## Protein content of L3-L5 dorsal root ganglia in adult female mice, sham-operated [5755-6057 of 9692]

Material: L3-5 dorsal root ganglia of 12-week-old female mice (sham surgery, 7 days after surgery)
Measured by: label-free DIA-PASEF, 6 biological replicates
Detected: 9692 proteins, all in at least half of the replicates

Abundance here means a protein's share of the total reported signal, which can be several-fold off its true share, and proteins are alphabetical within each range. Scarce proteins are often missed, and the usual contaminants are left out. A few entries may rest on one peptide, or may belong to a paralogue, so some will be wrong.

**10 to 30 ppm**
Aaas Aladin
Aagab Alpha- and gamma-adaptin-binding protein p34
Abcb11 Bile salt export pump
Acvr1 Activin receptor type-1
Adal
Adam9 Disintegrin and metalloproteinase domain-containing protein 9
Adck5 Uncharacterized aarF domain-containing protein kinase 5
Ag2 Uncharacterized protein C11orf96 homolog
Akt1s1 Proline-rich AKT1 substrate 1
Akt2 RAC-beta serine/threonine-protein kinase
Aldh16a1 Aldehyde dehydrogenase family 16 member A1
Aldh1l2 Mitochondrial 10-formyltetrahydrofolate dehydrogenase
Alg14 UDP-N-acetylglucosamine transferase subunit ALG14
Amer2 APC membrane recruitment protein 2
Amn1 Protein AMN1 homolog
Ano1/Ano2 Anoctamin-1
Apba2 Amyloid-beta A4 precursor protein-binding family A member 2
Apob Apolipoprotein B-100
Arhgef10l Rho guanine nucleotide exchange factor 10-like protein
Arl6ip4 ADP-ribosylation factor-like protein 6-interacting protein 4
Armt1 Damage-control phosphatase ARMT1
Asap2 Arf-GAP with SH3 domain, ANK repeat and PH domain-containing protein 2
Atp7a Copper-transporting ATPase 1
Atp8b2 Phospholipid-transporting ATPase ID
Atrn Attractin
B4galnt1 Beta-1,4 N-acetylgalactosaminyltransferase 1
Birc2 Baculoviral IAP repeat-containing protein 2
Bnip2 BCL2/adenovirus E1B 19 kDa protein-interacting protein 2
C4bpa C4b-binding protein
C8b Complement component C8 beta chain
Camsap1 Calmodulin-regulated spectrin-associated protein 1
Casp9 Caspase-9
Ccdc134 Coiled-coil domain-containing protein 134
Ccdc160 Coiled-coil domain-containing protein 160
Ccdc43 Coiled-coil domain-containing protein 43
Cd14 Monocyte differentiation antigen CD14
Cd99l2 CD99 antigen-like protein 2
Cdk17 Cyclin-dependent kinase 17
Cdk4 Cyclin-dependent kinase 4
Cdkn2c Cyclin-dependent kinase 4 inhibitor C
Cdr2 Cerebellar degeneration-related protein 2
Ceacam1 Cell adhesion molecule CEACAM1
Celsr2 Cadherin EGF LAG seven-pass G-type receptor 2
Cep97 Centrosomal protein of 97 kDa
Cers6 Ceramide synthase 6
Ces2c/Ces2e Acylcarnitine hydrolase
Cfp Properdin
Champ1 Chromosome alignment-maintaining phosphoprotein 1
Chka Choline kinase alpha
Ckmt2 Creatine kinase S-type, mitochondrial
Clcn3 H(+)/Cl(-) exchange transporter 3
Cnot7 CCR4-NOT transcription complex subunit 7
Commd8 COMM domain-containing protein 8
Cpeb3 Cytoplasmic polyadenylation element-binding protein 3
Cpne8 Copine-8
Crebbp/Ep300 Histone lysine acetyltransferase CREBBP
Crtap Cartilage-associated protein
Ctdsp1 Carboxy-terminal domain RNA polymerase II polypeptide A small phosphatase 1
Ctsf Cathepsin F
Cuedc1 CUE domain-containing protein 1
Cyba Cytochrome b-245 light chain
Cyp1b1 Cytochrome P450 1B1
Dapk3 Death-associated protein kinase 3
Dcaf11 DDB1- and CUL4-associated factor 11
Dcun1d5 DCN1-like protein 5
Dera Deoxyribose-phosphate aldolase
Dgcr8 Microprocessor complex subunit DGCR8
Dhrs11 Dehydrogenase/reductase SDR family member 11
Dnah8 Dynein axonemal heavy chain 8
Dnajc27 DnaJ homolog subfamily C member 27
Dnajc30 DnaJ homolog subfamily C member 30, mitochondrial
Dtx3 Probable E3 ubiquitin-protein ligase DTX3
Dusp26 Dual specificity protein phosphatase 26
Edem3 ER degradation-enhancing alpha-mannosidase-like protein 3
Eeig1 Early estrogen-induced gene 1 protein
Efnb2 Ephrin-B2
Elp6 Elongator complex protein 6
Ephb6 Ephrin type-B receptor 6
Erbin Erbin
Ercc2 General transcription and DNA repair factor IIH helicase subunit XPD
Evi5 Ecotropic viral integration site 5 protein
Exd2 Exonuclease 3'-5' domain-containing protein 2
Exosc10 Exosome complex component 10
Exosc4 Exosome complex component RRP41
Fahd1 Oxaloacetate tautomerase FAHD1, mitochondrial
Fam219a Protein FAM219A
Fbxl4 F-box/LRR-repeat protein 4
Fbxw8 F-box/WD repeat-containing protein 8
Fcgr2 Low affinity immunoglobulin gamma Fc region receptor II
Fuca2 Plasma alpha-L-fucosidase
Fyco1 FYVE and coiled-coil domain-containing protein 1
G6pc3 Glucose-6-phosphatase 3
Gbp5 Guanylate-binding protein 5
Gdap2 Ganglioside-induced differentiation-associated protein 2
Gdpd5 Glycerophosphodiester phosphodiesterase domain-containing protein 5
Gnl3l Guanine nucleotide-binding protein-like 3-like protein
Gpat3 Glycerol-3-phosphate acyltransferase 3
Gprasp1 G-protein coupled receptor-associated sorting protein 1
Gria4 Glutamate receptor 4
Grin1 Glutamate receptor ionotropic, NMDA 1
Grk6 G protein-coupled receptor kinase 6
Gtf2f1 General transcription factor IIF subunit 1
H2-Eb1
Hbb-bh0/Hbb-bh1 Hemoglobin subunit beta-H0
Hdac11 Histone deacetylase 11
Homer2 Homer protein homolog 2
Homer3 Homer protein homolog 3
Hspb6 Heat shock protein beta-6
Ier3ip1 Immediate early response 3-interacting protein 1
Iffo1 Non-homologous end joining factor IFFO1
Ifitm2 Interferon-induced transmembrane protein 2
Ift80 Intraflagellar transport protein 80 homolog
Ikbkg NF-kappa-B essential modulator
Inppl1 Phosphatidylinositol 3,4,5-trisphosphate 5-phosphatase 2
Ipo8 Importin-8
Irf2bp2/Irf2bpl Interferon regulatory factor 2-binding protein 2
Itgb5 Integrin beta-5
Kcnip3
Klhl13/Klhl9 Kelch-like protein 13
Klhl7 Kelch-like protein 7
Lancl3 LanC-like protein 3
Leng8 Leukocyte receptor cluster member 8 homolog
Leprot Leptin receptor gene-related protein
Lhpp Phospholysine phosphohistidine inorganic pyrophosphate phosphatase
Lmbrd2 G-protein coupled receptor-associated protein LMBRD2
Lrrc49 Leucine-rich repeat-containing protein 49
Lrrc4b Leucine-rich repeat-containing protein 4B
Lrrfip1 Leucine-rich repeat flightless-interacting protein 1
Lsg1 Large subunit GTPase 1 homolog
Lztr1 Leucine-zipper-like transcriptional regulator 1
Mad2l1 Mitotic spindle assembly checkpoint protein MAD2A
Map2k5 Dual specificity mitogen-activated protein kinase kinase 5
Map3k2 Mitogen-activated protein kinase kinase kinase 2
Map3k5 Mitogen-activated protein kinase kinase kinase 5
Mars2 Methionine--tRNA ligase, mitochondrial
Mcrs1 Microspherule protein 1
Mcur1 Mitochondrial calcium uniporter regulator 1
Mdm1 Nuclear protein MDM1
Megf8 Multiple epidermal growth factor-like domains protein 8
Mettl16 RNA N(6)-adenosine-methyltransferase METTL16
Mfsd5 Molybdate-anion transporter
Mid2 Probable E3 ubiquitin-protein ligase MID2
Mif4gd MIF4G domain-containing protein
Minpp1 Multiple inositol polyphosphate phosphatase 1
Mocs2
Mon1b Vacuolar fusion protein MON1 homolog B
Mpo Myeloperoxidase
Mrpl33 Large ribosomal subunit protein bL33m
Msr1 Macrophage scavenger receptor types I and II
mt-Co3 Cytochrome c oxidase subunit 3
Mtmr10 Myotubularin-related protein 10
Mtpap Poly(A) RNA polymerase, mitochondrial
Mylk2 Myosin light chain kinase 2, skeletal/cardiac muscle
Nabp2 SOSS complex subunit B1
Nap1l5 Nucleosome assembly protein 1-like 5
Nbn Nibrin
Ncoa2 Nuclear receptor coactivator 2
Ndel1 Nuclear distribution protein nudE-like 1
Ndufaf6 NADH dehydrogenase (ubiquinone) complex I, assembly factor 6
Nelfa Negative elongation factor A
Nfkb2 Nuclear factor NF-kappa-B p100 subunit
Nhlrc3 NHL repeat-containing protein 3
Nifk MKI67 FHA domain-interacting nucleolar phosphoprotein
Nkrf NF-kappa-B-repressing factor
Nol9 Polynucleotide 5'-hydroxyl-kinase NOL9
Nprl3 GATOR1 complex protein NPRL3
Nradd Death domain-containing membrane protein NRADD
Nrp1 Neuropilin-1
Nsun4
Ntn1 Netrin-1
Ntpcr Cancer-related nucleoside-triphosphatase homolog
Nup58 Nucleoporin p58/p45
Ogfod1 Prolyl 3-hydroxylase OGFOD1
Osbpl11 Oxysterol-binding protein-related protein 11
Palm2
Palm3 Paralemmin-3
Patj InaD-like protein
Pcid2 PCI domain-containing protein 2
Pcif1 mRNA (2'-O-methyladenosine-N(6)-)-methyltransferase
Pcmtd1 Protein-L-isoaspartate O-methyltransferase domain-containing protein 1
Pcsk2 Neuroendocrine convertase 2
Pdcd2 Programmed cell death protein 2
Pde11a Dual 3',5'-cyclic-AMP and -GMP phosphodiesterase 11A
Pde1a Dual specificity calcium/calmodulin-dependent 3',5'-cyclic nucleotide phosphodiesterase 1A
Pdlim7 PDZ and LIM domain protein 7
Pdpn Podoplanin
Pdxp Chronophin
Pdzd11 PDZ domain-containing protein 11
Pex13 Peroxisomal membrane protein PEX13
Pex6 Peroxisomal ATPase PEX6
Pias1/Pias2 E3 SUMO-protein ligase PIAS1
Pik3ca Phosphatidylinositol 4,5-bisphosphate 3-kinase catalytic subunit alpha isoform
Pik3cd Phosphatidylinositol 4,5-bisphosphate 3-kinase catalytic subunit delta isoform
Pik3r2 Phosphatidylinositol 3-kinase regulatory subunit beta
Plcl1 Inactive phospholipase C-like protein 1
Pld1 Phospholipase D1
Plekha2 Pleckstrin homology domain-containing family A member 2
Plekhf1 Pleckstrin homology domain-containing family F member 1
Plekhg5 Pleckstrin homology domain-containing family G member 5
Plekhm2 Pleckstrin homology domain-containing family M member 2
Plin2 Perilipin-2
Plscr2 Phospholipid scramblase 2
Plxnc1 Plexin-C1
Pnpla7 Patatin-like phospholipase domain-containing protein 7
Poglut2 Protein O-glucosyltransferase 2
Polr1c DNA-directed RNA polymerases I and III subunit RPAC1
Ppcdc Phosphopantothenoylcysteine decarboxylase
Ppil3 Peptidyl-prolyl cis-trans isomerase-like 3
Ppp1r13b Apoptosis-stimulating of p53 protein 1
Ppwd1 Peptidylprolyl isomerase domain and WD repeat-containing protein 1
Psme3ip1 PSME3-interacting protein
Ptpn21 Tyrosine-protein phosphatase non-receptor type 21
Pus1 Pseudouridylate synthase 1 homolog
Pus7 Pseudouridylate synthase 7 homolog
Qpctl Glutaminyl-peptide cyclotransferase-like protein
Rasgrf2 Ras-specific guanine nucleotide-releasing factor 2
Rasip1 Ras-interacting protein 1
Rassf5 Ras association domain-containing protein 5
Rbm15b Putative RNA-binding protein 15B
Rfc2 Replication factor C subunit 2
Rgs7bp Regulator of G-protein signaling 7-binding protein
Rhbdf1 Inactive rhomboid protein 1
Rhof Rho-related GTP-binding protein RhoF
Rnf7 RING-box protein 2
Rpp40 Ribonuclease P protein subunit p40
Rpusd4 Pseudouridylate synthase RPUSD4, mitochondrial
Rtn2 Reticulon-2
Sec14l1 SEC14-like protein 1
Serpina3a/Serpina3m/Serpina3n Serine protease inhibitor A3A
Serpina3m Serine protease inhibitor A3M
Sfrp4 Secreted frizzled-related sequence protein 4
Sgip1 SH3-containing GRB2-like protein 3-interacting protein 1
Sgsm3 Small G protein signaling modulator 3
Sh2b1 SH2B adapter protein 1
Sidt2 SID1 transmembrane family member 2
Sik3 Serine/threonine-protein kinase SIK3
Skp2 S-phase kinase-associated protein 2
Slc22a23 Solute carrier family 22 member 23
Slc25a44 Solute carrier family 25 member 44
Slc29a2 Equilibrative nucleoside transporter 2
Slc30a1 Proton-coupled zinc antiporter SLC30A1
Slc45a1 Proton-associated sugar transporter A
Slc7a14 Solute carrier family 7 member 14
Slit1 Slit homolog 1 protein
Smim8 Small integral membrane protein 8
Snrnp27 U4/U6.U5 small nuclear ribonucleoprotein 27 kDa protein
Sp100 Nuclear autoantigen Sp-100
Spacdr
Spire1 Protein spire homolog 1
Spns1 Protein spinster homolog 1
Srek1 Splicing regulatory glutamine/lysine-rich protein 1
Ssh3 Protein phosphatase Slingshot homolog 3
Stard4 StAR-related lipid transfer protein 4
Sting1 Stimulator of interferon genes protein
Stk26 Serine/threonine-protein kinase 26
Stn1 CST complex subunit STN1
Strada STE20-related kinase adapter protein alpha
Suco SUN domain-containing ossification factor
Thtpa Thiamine-triphosphatase
Timp3 Metalloproteinase inhibitor 3
Tmcc2 Transmembrane and coiled-coil domains protein 2
Tmem123 Porimin
Tmem167a Protein kish-A
Tmem223 Transmembrane protein 223
Tmem263 Transmembrane protein 263
Tmlhe Trimethyllysine dioxygenase, mitochondrial
Tmtc4 Protein O-mannosyl-transferase TMTC4
Tnik Traf2 and NCK-interacting protein kinase
Tpgs2 Tubulin polyglutamylase complex subunit 2
Tppp Tubulin polymerization-promoting protein
Tradd Tumor necrosis factor receptor type 1-associated DEATH domain protein
Traf3 TNF receptor-associated factor 3
Trappc2 Trafficking protein particle complex subunit 2
Trim13 E3 ubiquitin-protein ligase TRIM13
Trmt10c tRNA methyltransferase 10 homolog C
Trmu Mitochondrial tRNA-specific 2-thiouridylase 1
Trpc4ap Short transient receptor potential channel 4-associated protein
Tsc22d3 TSC22 domain family protein 3
Tspan14 Tetraspanin-14
Tspan31 Tetraspanin-31
Ttc27 Tetratricopeptide repeat protein 27
Txnrd3 Thioredoxin reductase 3
Ube2a Ubiquitin-conjugating enzyme E2 A
Uhrf2 E3 ubiquitin-protein ligase UHRF2
Urgcp Up-regulator of cell proliferation
Usp16 Ubiquitin carboxyl-terminal hydrolase 16
Usp20 Ubiquitin carboxyl-terminal hydrolase 20
Usp6nl USP6 N-terminal-like protein
Utp6 U3 small nucleolar RNA-associated protein 6 homolog
Vav2 Guanine nucleotide exchange factor VAV2
Vav3 Guanine nucleotide exchange factor VAV3
Vstm2l V-set and transmembrane domain-containing protein 2-like protein
Vwa7 von Willebrand factor A domain-containing protein 7
Wipf2 WAS/WASL-interacting protein family member 2
Zbtb41 Zinc finger and BTB domain-containing protein 41
Zcchc17 Zinc finger CCHC domain-containing protein 17
Zfp292 Zinc finger protein 292
Zfp36l2 mRNA decay activator protein ZFP36L2
Zfyve19 Abscission/NoCut checkpoint regulator
Zhx3 Zinc fingers and homeoboxes protein 3
Znf592 Zinc finger protein 592
Znf593 Zinc finger protein 593
Znf622 Cytoplasmic 60S subunit biogenesis factor ZNF622